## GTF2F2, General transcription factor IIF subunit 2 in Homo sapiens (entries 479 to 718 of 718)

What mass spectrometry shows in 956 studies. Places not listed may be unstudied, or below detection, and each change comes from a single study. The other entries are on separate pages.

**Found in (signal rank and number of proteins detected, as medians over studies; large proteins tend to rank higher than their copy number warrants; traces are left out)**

• HFFF2 cells; rank 2900 of 6700 (1 study)
• limbal epithelial stem cells; rank 2300 of 4100 (1 study)
• pancreatic stellate cells; rank 2300 of 4200 (1 study)
• Huh-7 Lunet cells; rank 1900 of 2700 (1 study)
• SeAx cells; rank 2100 of 3500 (1 study)
• IMR-90 cells; rank 3100 of 7500 (1 study)
• HBEC3-KT cells; rank 2500 of 4600 (1 study)
• D283 Med cells; rank 3500 of 9600 (1 study)
• SNU-423 cells; rank 3000 of 6600 (1 study)
• HSMM-C3 cells; rank 2300 of 4100 (1 study)
• kidney endothelial cells; rank 3400 of 8500 (1 study)
• BJ-5ta cells; rank 2900 of 6400 (1 study)
• placenta barrier model; rank 3100 of 7000 (1 study)
• ECRF24 cells; rank 2100 of 3300 (1 study)
• CD8+ CAR-T cells; rank 2900 of 6400 (1 study)
• KBM-7 cells; rank 3200 of 7500 (1 study)
• cartilage chondrocytes; rank 2100 of 3100 (1 study)
• LM3 cells; rank 2700 of 5300 (1 study)
• skin fibroblasts; rank 2500 of 4500 (5 studies, 1500 to 3000)
• colon organoids; rank 2200 of 3300 (3 studies, 1400 to 2300)
• spleen; rank 2100 of 3200 (1 study)
• lung tumor; rank 3000 of 6600 (3 studies, 2900 to 3700)
• monocyte-derived macrophages; rank 2900 of 5800 (5 studies, 1100 to 3600)
• lung endothelial cells; rank 3500 of 8500 (1 study)
• iPSC-derived macrophages; rank 3200 of 7200 (2 studies, 1900 to 4600)
• THP-1 cells (Homo sapiens with Semliki Forest virus); rank 2700 of 4900 (1 study)
• OVCAR-3 cells; rank 3500 of 8700 (2 studies, 2300 to 4800)
• A549 cells (Homo sapiens with Human adenovirus C serotype 5); rank 2900 of 5600 (1 study)
• glioblastoma primary cells; rank 2100 of 3200 (1 study)
• cancer-associated fibroblasts; rank 3100 of 6700 (2 studies, 2600 to 3700)
• intermediate monocytes; rank 2500 of 4100 (1 study)
• stratum corneum; rank 2300 of 3500 (1 study)
• teratoma; rank 2200 of 3400 (1 study)
• NCI-H1650 cells; rank 2200 of 3300 (1 study)
• stem cell-derived cardiomyocyte aggregates; rank 2400 of 4000 (1 study)
• IGROV1 cells; rank 2800 of 5200 (1 study)
• kidney tubulointerstitium; rank 3200 of 6800 (1 study)
• hematopoietic stem cells; rank 2300 of 3500 (1 study)
• cardiac endothelial cells; rank 3600 of 8400 (1 study)
• dental pulp stem cells; rank 2600 of 4400 (1 study)
• transplanted colon organoids; rank 2700 of 4700 (1 study)
• HCT-15 cells; rank 3000 of 5900 (2 studies, 2900 to 3200)
• hepatic stellate cells; rank 3200 of 6400 (1 study)
• blood outgrowth endothelial cells; rank 3600 of 8300 (1 study)
• fibroblasts (Homo sapiens with Murine respirovirus); rank 3400 of 7300 (1 study)
• trophoblast stem cells; rank 2900 of 5200 (2 studies, 2700 to 3000)
• CD4+ T cells; rank 3500 of 7700 (2 studies, 2400 to 4600)
• pancreatic islets; rank 3100 of 5800 (2 studies, 2700 to 3400)
• liver endothelial cells; rank 3700 of 8400 (1 study)
• retinal pigment epithelium; rank 3400 of 7100 (1 study)
• coronary artery smooth muscle cells; rank 2600 of 4000 (1 study)
• urinary bladder; rank 2700 of 4600 (1 study)
• bone marrow stromal stem cells; rank 2500 of 3700 (1 study)
• exocrine pancreas; rank 3100 of 5800 (2 studies)
• endothelial colony forming cells; rank 3800 of 8300 (1 study)
• heart; rank 2700 of 4400 (1 study)
• colon; rank 2900 of 4800 (3 studies, 1300 to 3100)
• H4 cells; rank 3000 of 5100 (1 study)
• kidney; rank 3300 of 6400 (1 study)
• iPSC-derived astrocytes; rank 3400 of 6800 (4 studies, 2800 to 4000)
• AML cells; rank 3200 of 5800 (4 studies, 2200 to 3200)
• colon goblet cells; rank 3500 of 6800 (1 study)
• HCCLM3 cells; rank 3200 of 5800 (1 study)
• HFFF-TERT fibroblasts (Homo sapiens with human cytomegalovirus); rank 3200 of 5800 (1 study)
• LGG275 astrocytoma cells; rank 3100 of 5300 (1 study)
• NIH:OVCAR-3 cells; rank 3000 of 4900 (1 study)
• oral squamous cell carcinoma; rank 2900 of 4600 (1 study)
• RH36 cells; rank 2800 of 4300 (1 study)
• 451Lu cells; rank 2700 of 4000 (1 study)
• tonsil; rank 3000 of 5000 (1 study)
• enteroids; rank 3400 of 6300 (1 study)
• endothelial cells; rank 2800 of 4300 (1 study)
• iPSC-derived midbrain progenitor cells; rank 3500 of 6700 (1 study)
• jejunal mucosa; rank 3500 of 6400 (1 study)
• Ewing sarcoma xenograft tumors (Homo sapiens with Mus musculus); rank 3300 of 5600 (1 study)
• craniopharyngioma; rank 3200 of 5300 (1 study)
• liver; rank 3600 of 6600 (4 studies, 2000 to 4000)
• Hep3B2.1-7 cells; rank 3600 of 6600 (1 study)
• articular chondrocytes; rank 3800 of 7200 (1 study)
• patient-derived tumoroids; rank 3600 of 6600 (1 study)
• cardiac organoids; rank 3200 of 5200 (2 studies, 2700 to 3800)
• CD4+CCR6+ T cells; rank 3200 of 5000 (1 study)
• ovarian carcinoma; rank 3000 of 4400 (1 study)
• jejunal enterocytes; rank 3600 of 6200 (1 study)
• CaOV3 cells; rank 3300 of 5000 (1 study)
• pancreatic neuroendocrine neoplasm; rank 3900 of 7000 (1 study)
• kidney cortex; rank 3700 of 6200 (1 study)
• brain; rank 3800 of 6300 (1 study)
• hippocampal graft (Homo sapiens with Mus musculus); rank 4300 of 7600 (1 study)
• blood neutrophils; rank 3500 of 5000 (1 study)
• intestinal epithelial cell monolayers; rank 3600 of 5500 (1 study)
• intestinal organoid monolayers (Homo sapiens with microbial community); rank 3900 of 6300 (1 study)
• vertebra bone marrow; rank 3700 of 5400 (1 study)
• skin tumor; rank 4000 of 6500 (1 study)
• induced hepatocytes; rank 3900 of 5900 (1 study)
• interventricular septum; rank 3800 of 5400 (1 study)
• white matter; rank 4200 of 6900 (1 study)
• left ventricle; rank 4200 of 6700 (2 studies, 3900 to 4500)
• tumor; rank 4100 of 6200 (1 study)
• prostate cancer organoids; rank 4400 of 7100 (1 study)
• 2-cell embryo; rank 4200 of 6100 (1 study)
• prefrontal cortex; rank 4900 of 8500 (1 study)
• OV231 cells; rank 4600 of 7200 (1 study)
• organotypic epidermis; rank 4500 of 6700 (1 study)

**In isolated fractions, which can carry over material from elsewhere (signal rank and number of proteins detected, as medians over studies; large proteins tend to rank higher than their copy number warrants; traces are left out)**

• SU-DHL-5 cells, chromatin; rank 380 of 3400 (1 study)
• HCT116 cells, nucleoli; rank 260 of 970 (1 study)
• U2OS cells, nucleus; rank 480 of 3100 (1 study)
• HBEC34-KT cells, culture medium; rank 740 of 5000 (1 study)
• Jurkat cells, nucleus; rank 520 of 1900 (1 study)
• IMR-90 cells, soluble fraction; rank 1100 of 7100 (1 study)
• pancreatic cancer cell lines, cell surface; rank 810 of 3600 (1 study)
• HEK293 cells, soluble fraction; rank 1000 of 4300 (1 study)
• fibroblasts, nucleus; rank 1300 of 6600 (1 study)
• HEK293 cells, cytosol; rank 970 of 3500 (1 study)
• K562 cells, NP-40-soluble fraction; rank 1200 of 5400 (1 study)
• rhabdomyosarcoma cells, membranes; rank 1100 of 4500 (1 study)
• Huh7 cells, cytoplasm; rank 1300 of 5700 (1 study)
• fibroblasts, nucleus (Homo sapiens with Murine respirovirus); rank 1400 of 6600 (1 study)
• MDA-MB-231 cells, membranes; rank 1300 of 4300 (1 study)
• HEK293F cells, nucleus; rank 1400 of 5100 (1 study)
• LS1034 cells, culture medium; rank 1600 of 5700 (1 study)
• naive pluripotent stem cells, chromatin; rank 1600 of 5600 (1 study)

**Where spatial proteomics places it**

• nucleus; U2OS cells, NCI-H1568 cells, NCI-H1975 cells, NCI-H2009 cells, NCI-H727 cells, Flp-In 293 cells, liver, SGBS adipocytes, HCT116 cells

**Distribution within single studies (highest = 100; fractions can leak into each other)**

• HEL92.1.7 cells 100, U-937 cells 99, PLB-985 cells 94, MOLM-13 cells 78, down to OCI-AML3 cells 29
• SU.86.86 cells 100, KYSE-270 cells 79, TT cells 56, COR-L24 cells 44
• HCT116 cells 100, RPE1 cells 72, HEK293T cells 57, U2OS cells 49
• SK-MEL-147 cells 100, BLM cells 79, Jurkat cells 72, A431 cells 72, down to MCF7 cells 45
• SW1990 cells 100, MIA PaCa-2 cells 83, PANC-1 cells 76, HPAC cells 52, down to Panc 10.05 cells 27
• NCI-H23 cells culture medium 100, NCI-H1975 cells culture medium 54, NCI-H1437 cells culture medium 31
• GIN28 cells 100, GIN8 cells 65, GIN31 cells 40, astrocytes 24
• SK-OV-3 cells 100, ES-2 cells 72, A2780 cells 61, KURAMOCHI cells 57, down to OVSAHO cells 16

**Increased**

• EBV infection (4 days) vs uninfected — primary B cells isolated from human peripheral blood and cultured — 1.3-fold (n=3)
• BT-549 triple-negative breast cancer cells vs non-tumorigenic MCF-10A cells — human BT-549 breast cancer cells vs human MCF-10A breast epithelial cells — 2.1-fold (n=9)
• TNFa-mix vs untreated — human Caco-2 cells — 1.6-fold (n=6)
• primary colorectal carcinoma vs normal adjacent mucosa — colon tissue of patients with metastatic colorectal cancer — 2.5-fold (n=4)
• colorectal cancer tumor vs adjacent normal tissue — colon tissue from colorectal cancer patients — 1.8-fold (n=45)
• heat shock vs control — crude chromatin fraction of human HEK293 cells — 1.8-fold (n=3)
• AAV5 triple transfection (72 h) vs mock transfection — human FreeStyle 293-F (HEK293) suspension cells — 1.6-fold (n=3)
• HNF4A DNA-binding domain deletion vs wild type, at day 9 — hepatic progenitor cells (day 9 of differentiation) derived from human embryonic stem cells — 2.1-fold (n=4)
• HNF4A DNA-binding domain deletion vs wild type, at day 16 — immature hepatocytes (day 16 of differentiation) derived from human embryonic stem cells — quantified only in Day 16 DBD mutant (n=4)
• iPSC 201B7 vs parental dermal fibroblasts — human induced pluripotent stem cells 201B7 vs human dermal fibroblasts HDF1388 in culture — 2.5-fold (n=3)
• large cell neuroendocrine carcinoma vs adenocarcinoma — early-stage non-small cell lung cancer tumours — 1.3-fold (n=10)
• MDA-MB-231 triple-negative breast cancer cells vs non-tumorigenic MCF-10A cells — human MDA-MB-231 breast cancer cells vs human MCF-10A breast epithelial cells — 2.1-fold (n=9)
• 5 uM brequinar (7 days) vs DMSO — human PaTu-8902 pancreatic cancer cells — 1.5-fold (n=3)
• TNF plus cycloheximide (24 h) vs before treatment — culture supernatant of human THP-1 cells — quantified only in 24 h (n=4)
• reconditioning with whole blood vs decellularized — tissue-engineered human veins — 1.8-fold (n=15)

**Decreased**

• 22Rv1 prostate cancer cells vs benign RWPE-1 cells, both in MEM — human 22Rv1 prostate cancer cells vs human RWPE-1 benign prostate epithelial cells — 1.6-fold (n=3)
• osteogenic induction for 14 days vs growth medium (day 0), mock control cells — human ASC/TERT1 adipose-derived mesenchymal stem cells carrying an empty vector — 1.8-fold (n=3)
• osteogenic induction for 14 days vs growth medium (day 0), control shRNA cells — human ASC/TERT1 adipose-derived mesenchymal stem cells carrying a control shRNA vector — 1.6-fold (n=3)
• day 120 vs day 0 of differentiation — human cerebral organoids derived from stem cells — 1.4-fold (n=4)
• cortical organoids (IDMA medium) vs undifferentiated iPSCs — 10-week cortical organoids differentiated from human induced pluripotent stem cells vs human induced pluripotent stem cells (UCLiOO017-A-1 line) — 1.7-fold (n=3)
• cortical organoids (BrainPhys medium) vs undifferentiated iPSCs — 10-week cortical organoids differentiated from human induced pluripotent stem cells vs human induced pluripotent stem cells (UCLiOO017-A-1 line) — 17-fold (n=3)
• 90 days of differentiation vs undifferentiated stem cells — human neocortex-derived neuroepithelial stem cell cultures — 1.5-fold (n=3)
• AIFM1 knockout vs wild type — AIFM1 complex size-exclusion fractions (100-200 kDa) of lysates from human HEK293T cells — 1.8-fold (n=4)
• HK83 Δhcp vs wild-type HK83, both with A. actinomycetemcomitans JP2 — immortalized human gingival keratinocyte HGEK-16 cells — 2.2-fold (n=6)
• narciclasine (24 h) vs DMSO — human HMC3 microglial cells — 2-fold (n=3)
• Torin2 (24 h) vs DMSO — human HMC3 microglial cells — 2.3-fold (n=3)
• 50 µM mitragynine (24 h) vs DMSO vehicle — human HT-29 colorectal adenocarcinoma cells — 1.5-fold (n=5)
• ionizing radiation-induced senescence vs proliferating cells — human hTERT RPE-1 retinal pigment epithelial cells — 1.9-fold (n=4)
• induced hepatocytes vs iPSCs, both control — induced hepatocytes differentiated from human iPSCs in culture vs human induced pluripotent stem cells — 1.9-fold (n=5)
• Ngn2-induced neurons (18 days) vs hiPSCs — human hiPSC-derived Ngn2-induced neurons vs human hiPSCs — 2.6-fold (n=2)
• ATG12 knockout vs wild type — day-12 induced neurons derived from human H9 embryonic stem cells — 1.4-fold (n=3)
• day 14 of neuronal induction vs undifferentiated iPSCs — human iPSC-derived cells carrying doxycycline-inducible NGN2, cultured feeder-free — 1.9-fold (n=3)
• day 60 vs day 5 of maturation, wild type — human iPSC-derived cardiomyocytes — 3.5-fold (n=3)
• day 21 of neuronal differentiation vs undifferentiated iPSCs — human KOLF2.1J iPSCs differentiated into neurons in culture — 1.7-fold (n=5)
• day 28 of neuronal differentiation vs undifferentiated iPSCs — human KOLF2.1J iPSCs differentiated into neurons in culture — 2.1-fold (n=5)
• day 5 vs day 0 of doxycycline-induced NGN3 differentiation — human NGN3-inducible iPSC-derived neurons (NGN3m line) differentiated in culture — 2.9-fold (n=3)
• day 5 vs day 3 of doxycycline-induced NGN3 differentiation — human NGN3-inducible iPSC-derived neurons (NGN3m line) differentiated in culture — 3.7-fold (n=3)
• day 11 of differentiation vs day 0 iPSCs — human Ff-I01 iPSCs differentiated into hepatocyte-like cells in 2D culture — 1.5-fold (n=3)
• day 13 of differentiation vs day 0 iPSCs — human Ff-I01 iPSCs differentiated into hepatocyte-like cells in 2D culture — 2-fold (n=3)
• day 17 of differentiation vs day 0 iPSCs — human Ff-I01 iPSCs differentiated into hepatocyte-like cells in 2D culture — 3-fold (n=2)
• day 21 of differentiation vs day 0 iPSCs — human Ff-I01 iPSCs differentiated into hepatocyte-like cells in 2D culture — 2.6-fold (n=3)
• differentiation day 2 (48 h) vs proliferating myoblasts (day -1) — immortalized human KM155C25 skeletal muscle satellite cells — 1.3-fold (n=3)
• differentiation day 3 (72 h) vs proliferating myoblasts (day -1) — immortalized human KM155C25 skeletal muscle satellite cells — 1.5-fold (n=3)
• differentiation day 4 (96 h) vs proliferating myoblasts (day -1) — immortalized human KM155C25 skeletal muscle satellite cells — 1.7-fold (n=3)
• bicalutamide-resistant vs parental — human LNCaP prostate cancer cells grown as 3D organoids in matrix — 1.6-fold (n=4)
• apalutamide-resistant vs parental — human LNCaP prostate cancer cells grown as 3D organoids in matrix — 1.7-fold (n=4)
• palbociclib (7 days) vs DMSO, in serum-containing medium — human MDA-MB-231 breast cancer cells — 2.2-fold (n=2)
• palbociclib (7 days) vs DMSO, serum-free medium for the last 24 h — human MDA-MB-231 breast cancer cells — 1.7-fold (n=3)
• CPYPP (10 µM, 24 h) vs untreated — human MDA-MB-435 cells — 1.7-fold (n=2)
• day 10 vs day 1 of differentiation, without IGF1 — primary human myotubes differentiated in culture from skeletal muscle myoblasts in serum-free medium — 1.7-fold (n=4)
• day 10 vs day 1 of differentiation, with IGF1 — primary human myotubes differentiated in culture from skeletal muscle myoblasts in serum-free medium — 1.7-fold (n=4)
• PC3 prostate cancer cells vs benign RWPE-1 cells, both in MEM — human PC3 prostate cancer cells vs human RWPE-1 benign prostate epithelial cells — 1.9-fold (n=3)
• day 18 vs day 0 of neuronal induction, 3D culture — human ReNcell neural stem cells differentiated into neurons — 2.5-fold (n=2)
• palbociclib 6 days vs 2 days — human RPE1 cells arrested in G1 with palbociclib — 1.3-fold (n=3)
• retinoic acid in 10% FBS for 6 days vs undifferentiated — human SH-SY5Y neuroblastoma cells — 1.7-fold (n=3)
• retinoic acid then retinoic acid plus TPA in 10% FBS for 6 days vs undifferentiated — human SH-SY5Y neuroblastoma cells — 1.5-fold (n=3)
• retinoic acid in 3% FBS for 6 days vs undifferentiated — human SH-SY5Y neuroblastoma cells — 1.9-fold (n=3)
• day 90 vs day 60 — intact dorsal forebrain-enriched telencephalic organoids grown from human H9 embryonic stem cells — 1.3-fold (n=3)
• GRASP55 knockout vs wild type — secreted proteins in culture medium of human WI-26 fibroblasts — 2.1-fold (n=4)

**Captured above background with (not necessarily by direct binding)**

• HA-SARS-CoV-2 NSP9 pull-down vs control pull-down — anti-HA pull-downs from human A549 cells expressing HA-tagged viral proteins — quantified only in SARS2 NSP9 (n=4)
• BirA*-ARGLU1 pull-down vs BirA* alone, both vehicle-treated — BioID streptavidin pull-downs of BirA*-ARGLU1 from human Flp-In T-REx 293 cells vs streptavidin pull-downs of BirA* control from human Flp-In T-REx 293 cells — 16-fold (n=2)
• BirA-ADAR1 p110 vs BirA-GFP, untreated — BioID proximity-labeling pull-downs from human Flp-In T-REx 293 cells — quantified only in p110 untreated (n=3)
• BirA-ADAR1 p110 EAA mutant vs BirA-GFP, untreated — BioID proximity-labeling pull-downs from human Flp-In T-REx 293 cells — quantified only in p110 EAA untreated (n=3)
• BirA-ADAR1 p110 EAA mutant vs BirA-GFP, both interferon alpha 2a treated — BioID proximity-labeling pull-downs from human Flp-In T-REx 293 cells — quantified only in p110 EAA IFN (n=3)
• TurboID-PARP7 pull-down vs parental cells without TurboID — streptavidin pull-downs of biotinylated proteins from human HAP1 cells — quantified only in TurboID-PARP7 (n=3)
• base-edited endogenous p53-BirA* fusion vs uncut T2A-BirA* cells (no guide RNA) — streptavidin pull-downs from human HCT116 cells — 2.3-fold (n=3)
• RBM42-APEX2 pull-down vs parental control without APEX2, untreated — streptavidin pull-downs of biotinylated nuclear proteins from human HCT116 cells — 4.1-fold (n=3)
• RBM42-APEX2 pull-down vs parental control without APEX2, both etoposide-treated — streptavidin pull-downs of biotinylated nuclear proteins from human HCT116 cells — 3.7-fold (n=3)
• RPN11-tag pull-down vs untagged wild-type control, both crosslinked — streptavidin pull-downs from human HCT116 cells — 16-fold (n=2)
• TurboID-UPF3B wild type vs TurboID control — proximity-labelled proteins in human Flp-In T-REx 293 UPF3B knockout cells — 2.1-fold (n=3)
• EYA4-APEX vs cytosolic APEX — APEX proximity-labelling streptavidin pull-downs from human HEK293 cells expressing mu-opioid receptor — 5.8-fold (n=3)
• full-length RNPS1-TurboID vs NLS-TurboID control — streptavidin pull-downs of biotinylated proteins from human HEK293 Flp-In T-REx cells expressing FLAG-TurboID constructs — 2.7-fold (n=4)
• full-length RNPS1-UltraID vs NLS-UltraID control — streptavidin pull-downs of biotinylated proteins from human HEK293 Flp-In T-REx cells expressing Myc-UltraID constructs — 5.8-fold (n=4)
• BirA*Flag-tLT330 pull-down vs BirA*Flag alone — streptavidin pull-downs from human HEK293 cells — 4.2-fold (n=3)
• BirA-RAD18 vs BirA control, both UV-exposed with biotin — streptavidin pull-downs from human HEK-293 cells expressing AP-ubiquitin and BirA constructs — 2.4-fold (n=3)
• K57A-Rlig1 pull-down vs bead control, menadione-treated cells — pull-downs with recombinant K57A-Rlig1 from lysates of human HEK293 Rlig1-knockout cells vs pull-downs with beads alone from lysates of human HEK293 Rlig1-knockout cells — 4.6-fold (n=3)
• hydroxylamine-treated (S-palmitoylated protein enrichment) vs no hydroxylamine control — acyl-biotin exchange streptavidin pull-downs from human HEK293 cells — quantified only in hydroxylamine (n=4)
• APEX2-lamin A fusion vs free APEX2 — streptavidin pull-downs of biotinylated proteins from live human HEK293T cells expressing APEX2 constructs — 2.1-fold (n=4)
• RPL28-9xFLAG pull-down vs parental HEK293T pull-down — anti-FLAG pull-downs from human HEK293T cells — 4.4-fold (n=4)
• ARNTL pull-down vs IgG, cells treated with enzalutamide for 48 h — RIME pull-downs from human LNCaP prostate cancer cells — 2.5-fold (n=4)
• ERα-Flag BAR without doxycycline vs with doxycycline (ERα-Flag silenced) — anti-Flag BAR pull-downs from human MCF7-Tet-Off cells with inducible ERα-Flag — 5.5-fold (n=3)
• TRIM24 pull-down vs IgG — RIME pull-downs from human MCF-7 cells — 2.4-fold (n=4)
• IFNAR2-TurboID vs Lyn11-GFP-TurboID, both with IFN-α2 for 60 min — streptavidin pull-downs of biotinylated proteins from human MRC-5/hTERT lung fibroblasts expressing TurboID fusions — quantified only in IFNAR2 60 min (n=3)
• IRF9-TurboID vs TurboID-GFP, both with IFN-α2 for 20 min — streptavidin pull-downs of biotinylated proteins from human MRC-5/hTERT lung fibroblasts expressing TurboID fusions — 11-fold (n=3)
• poly(I:C) vs poly(C) — nucleic acid affinity pull-downs from lysates of human THP-1 cells — quantified only in poly(I:C) (n=4)
• TurboID-PML wild type vs TurboID alone — streptavidin pull-downs from human U2OS cell lines stably expressing TurboID constructs — 8.5-fold (n=3)
• TurboID-PML 3MAS mutant vs TurboID alone — streptavidin pull-downs from human U2OS cell lines stably expressing TurboID constructs — 6.7-fold (n=3)
• TurboID-PML wild type vs TurboID alone, both with arsenic trioxide — streptavidin pull-downs from human U2OS cell lines stably expressing TurboID constructs — 6.4-fold (n=3)
• HA-RPB3 pull-down vs untagged control pull-down — anti-HA pull-downs of the chromatin fraction from human U2OS SPT6-AID cells — quantified only in HA-RPB3 control (n=3)
• TurboID-TAp53β pull-down vs TurboID alone — streptavidin pull-downs from human U2OS Flp-In T-REx cells expressing TurboID fusions, induced with tetracycline for 24 h — 8.6-fold (n=3)
• TurboID-TAp53γ pull-down vs TurboID alone — streptavidin pull-downs from human U2OS Flp-In T-REx cells expressing TurboID fusions, induced with tetracycline for 24 h — 2.1-fold (n=3)
• TurboID-Δ133p53α pull-down vs TurboID alone — streptavidin pull-downs from human U2OS Flp-In T-REx cells expressing TurboID fusions, induced with tetracycline for 24 h — 4-fold (n=3)
• TurboID-Δ133p53β pull-down vs TurboID alone — streptavidin pull-downs from human U2OS Flp-In T-REx cells expressing TurboID fusions, induced with tetracycline for 24 h — 2-fold (n=3)
• TurboID-Δ40p53α pull-down vs TurboID alone — streptavidin pull-downs from human U2OS Flp-In T-REx cells expressing TurboID fusions, induced with tetracycline for 24 h — 12-fold (n=3)

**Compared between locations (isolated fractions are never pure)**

• nucleus vs cytoplasm in mock-infected cells — Homo sapiens cultured cells — 1.7-fold lower (n=4)
• fibroblasts vs iPSCs — Homo sapiens — 1.4-fold lower (n=3)
• foreskin fibroblasts vs HS980 embryonic stem cells — Homo sapiens — 1.3-fold lower (n=3)
• HCT116 vs HCT15 cells, both with BSA vehicle — Homo sapiens — 2-fold higher (n=6)
• nuclear fraction vs cytoplasmic fraction — Homo sapiens HEK293F cells — 2.5-fold higher (n=4)
• neurites vs somata, wild-type ZNF804A — Homo sapiens iPSC-derived cortical neurons — 1.5-fold lower (n=5)
• KURAMOCHI vs OVSAHO cells — Homo sapiens — 3.5-fold higher (n=6)
• KURAMOCHI vs CAOV3 cells — Homo sapiens — 1.8-fold higher (n=6)
• liver sinusoidal endothelial cells vs hepatocytes — Homo sapiens — 4.6-fold higher (n=3)
• nucleus vs whole cell input — human neural stem cells — 1.7-fold lower (n=4)
• nucleus vs cytosol — human neural stem cells — 1.6-fold lower (n=4)

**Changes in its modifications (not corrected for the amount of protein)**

• S142 phosphorylation (P13984): Salmonella infection (30 min) vs uninfected — human HCT116 cells — 2-fold lower (n=3)
• S142 phosphorylation (P13984): ionizing irradiation vs untreated, RNA-Bee lysis — human U2OS osteosarcoma cells — 3-fold higher (n=3)
• S248 phosphorylation (P13984): activation for 18 h vs unstimulated — human Jurkat T cells — 1.8-fold lower (n=3)
• S248 phosphorylation (P13984): MRTX1257 (72 h) vs DMSO — human SW837 colorectal cancer cells — 1.7-fold lower (n=4)